## stx3a (syntaxin 3A) in Danio rerio

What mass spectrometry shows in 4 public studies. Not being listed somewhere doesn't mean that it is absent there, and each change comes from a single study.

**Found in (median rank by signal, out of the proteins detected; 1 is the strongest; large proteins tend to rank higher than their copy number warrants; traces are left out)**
eye — #860 of 2700 (1 study)
larva — #1500 of 6000 (1 study)
atrium — #2900 of 5300 (1 study)
ventricle — #3200 of 5000 (1 study)
embryo — #4400 of 7700 (1 study)